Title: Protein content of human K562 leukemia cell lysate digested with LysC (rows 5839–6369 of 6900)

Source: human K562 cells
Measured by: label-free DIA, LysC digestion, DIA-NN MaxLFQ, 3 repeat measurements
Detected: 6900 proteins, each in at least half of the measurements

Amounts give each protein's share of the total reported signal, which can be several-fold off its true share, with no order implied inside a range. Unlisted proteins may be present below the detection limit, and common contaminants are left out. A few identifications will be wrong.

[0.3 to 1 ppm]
AASDH; ABCD1; ABHD6; ACTL8; ACYP2; ADAT1; ADNP2; ADSS1; AGTPBP1; AHDC1; AHI1; AKAP10; ALKBH2; ALMS1.
ANGEL1; AP3M2; APOBR; ARAP3; ARHGAP12; ARHGAP28; ARHGEF11; ARL13B; ARSB; ARVCF; ASXL2; ATG14; ATG2A; ATP1B2.
ATPAF2; ATR; ATXN7L3; BCAR1; BCORL1; BLZF1; BORCS7; BRD1; BRF1; BRPF3; C1GALT1; C2orf69; C8orf76; CAMK1.
CAMKK1; CASKIN2; CBLB; CCDC126; CCDC138; CCDC18; CCDC28A; CCDC28B; CCDC77; CCDC82; CCDC85C; CCDC88C; CCPG1; CD33.
CDC42BPG; CDCA3; CEMIP2; CENPL; CENPN; CEP104; CEP20; CFH; CHD9; CHKB; CIC; CISH; CLDND1; CLK2.
CLSPN; CNN1; CNOT8; COL15A1; COL1A1; COMMD5; CP; CRYAB; CSNK1G3; CUEDC2; CXXC5; CYRIA; DAAM1; DCAF12.
DECR2; DGKA; DGKQ; DHX32; DHX35; DMTF1; DNAJC14; DNAJC24; DNMBP; DPH7; DUS4L; DYNC2I1; EFCAB14; EFHD1.
EIF2AK3; EIF4EBP2; ELMO1; ELMO2; EME1; EMSY; ENOX2; ENTR1; EOGT; EPS8L2; ERICH1; ERO1B; ESCO1; EXO1.
FAHD2A; FAM111A; FAM117B; FANCE; FBF1; FCHSD2; FCSK; FEM1B; FGFR3; FIG4; FIRRM; FLCN; FNBP1L; FNDC3B.
FOXM1; FUT11; GAB1; GALNT10; GALNT11; GDAP1; GDE1; GEN1; GID4; GLCCI1; GNA12; GNPTG; GPATCH2L; GPD1.
GPT2; GSDME; GTPBP6; GZF1; HEATR6; HECTD1; HELZ2; HMGXB4; HMX3; HPS6; HSP90AA5P; ICA1; IMMP1L; INO80C.
INTS6L; IQCB1; ITGB3BP; JAG2; JAK1; JMY; KBTBD2; KBTBD8; KCNAB2; KCT2; KCTD10; KDM5A; KDM7A; KHNYN.
KIAA0586; KIF18B; KIFC3; KIZ; KLHL12; KMT2B; KMT5C; LCOR; LDLR; LIMK2; LLGL1; LNX2; LPCAT3; LPIN1.
LRIG2; LRRC20; LRRC41; LRRC8C; LRRCC1; LTO1; LZTR1; MAFK; MAGI3; MAN2A2; MAP2K5; MARCHF6; MAST4; MBD1.
MCUB; MED13L; MIB2; MINDY4; MPC1; MSH5; MSRA; MSRB2; MTCH1; MYB; MYO18B; NATD1; NBR1; NCOA2.
NCOA3; NCOA4; NDRG1; NDST1; NEMP1; NET1; NEU1; NIPSNAP3A; NMU; NR2C1; NRBP2; NRDE2; NTAQ1; NUBPL.
NUFIP1; NUMBL; NXF2; OBSL1; OPTN; OSGEPL1; P2RX4; PAAT; PAFAH2; PALS1; PAN3; PBLD; PCGF3; PCYOX1L.
PDE8A; PDSS1; PDSS2; PECAM1; PHOSPHO2; PI4K2B; PIAS3; PIAS4; PIEZO1; PIK3C2A; PIK3CA; PKP4; PLEKHB2; PLEKHM2.
POLK; POSTN; PPFIBP1; PPIC; PPP1R16A; PPP2R3C; PRIMPOL; PRKACB; PRR11; PRR14; PSMB10; PTAR1; PTPN18; PTPRJ.
PTPRS; PTS; PWWP2A; PYROXD1; RASSF1; RBL2; RBM20; RDH14; REEP3; REPIN1; RFXAP; RGPD4; RNF10; RNF187.
RNF8; RTTN; RUFY2; RUNDC1; SCAI; SCG3; SECISBP2L; SENP5; SERP2/SERP1; SETD6; SIX4; SKIC2; SKIL; SLC12A4.
SLC20A2; SLC30A5; SLC35B3; SLC5A3; SMCR8; SMG6; SMTN; SMURF2; SNAPC1; SNAPC4; SNX30; SOS2; SPARC; SPI1.
SPIN1; SPINT1; SPOP; SPPL2B; SPRED2; SPRYD3; SRC; STARD4; STK17B; STK38L; STN1; STX8; STYX; SUPT7L.
SWI5; SYNJ2BP; TAF13; TAF6L; TBC1D14; TBC1D17; TBC1D2B; TCAF2; TCF25; TCF7L2; TEAD1; TEAD4; TFDP2; TGFBR3.
TIGD2; TM2D3; TMEM106B; TMEM120B; TMEM242; TMEM248; TMEM94; TMEM9B; TMOD2; TMX4; TNFRSF1B; TNRC18; TNRC6A; TNS1.
TOM1L2; TRAF7; TRAPPC10; TRIM14; TRIM26; TRIM41; TRIM58; TRIOBP; TRMT44; TRPC4AP; TRPM7; TSC2; TSEN54; TSPYL1.
TSR3; TTC13; TTC28; TTPAL; TULP3; TVP23B; UBOX5; UBXN10; UEVLD; UHRF2; ULK1; USP38; USP46; USP54.
VPS8; VWA5A; VWDE; WASF1; WDR45B; WDR81; WIPF2; WIPF3; WWC2; WWOX; WWP2; XPA; YAE1; ZBTB33.
ZBTB40; ZBTB7A; ZC3H12A; ZC3H6; ZCCHC24; ZFAND3; ZFP36L1; ZFP36L2; ZMIZ2; ZNF280B; ZNF281; ZNF320; ZNF445; ZNF518B.
ZNF561; ZNF644; ZNF646; ZNF668; ZNF770; ZSCAN26.

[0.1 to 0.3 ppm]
ABCC5; ACE; AIF1; AKAP12; AP4S1; APOE; ARHGAP15; ARHGAP45; ATPSCKMT; B3GNTL1; BICRA; CASS4; CASTOR2; CAV2; CBFA2T2; CCDC8; CDKN1B; CENPO; CEP63; CEP72; CERS5; CHST10; COA5; COPRS.
CTNNAL1; DCLRE1C; DCP1B; DDX11L8; DEAF1; DENND1B; DENND5A; DLG5; DPP8; DSC2; E2F6; FBXW9; FIZ1; FLYWCH1; FURIN; GLCE; GRAMD1A; HABP2; HNMT; HSP90AA2P; KCTD1; KDM4C; KEL; KPNA5.
LTBP1; LYL1; LYRM1; MAN2C1; MAP3K2; MAP4K2; MAPKAP1; MCRS1; MECOM; MEGF9; MOCS3; MSMO1; MTG2; MTRF1; NEFH; OTUD3; PALM; PARL; PGM2L1; PMM1; PNMA8A; PPFIA3; PPP1R15B; PPP1R16B.
PPP1R37; PPP6R2; PRR12; PRSS21; PRXL2B; RAB11FIP4; RAB20; RAD51AP1; RBBP8; RCCD1; RGPD5; S100A4; SH2D2A; SHQ1; SIAH2; SLC6A8; SLX4IP; SMIM11; SNX14; SNX19; SP140L; SPPL2A; SRR; TAB3.
TADA2A; TAFAZZIN; TATDN2; TINF2; TMEM97; TRAPPC13; TRIM13; TRPM4; TSC22D1; TSPYL6; UBXN8; USP9Y; VPS54; WDR7; WRAP73; ZBTB2; ZFYVE21; ZKSCAN3; ZNF35; ZNF420; ZNF595; ZNF721; ZNF792.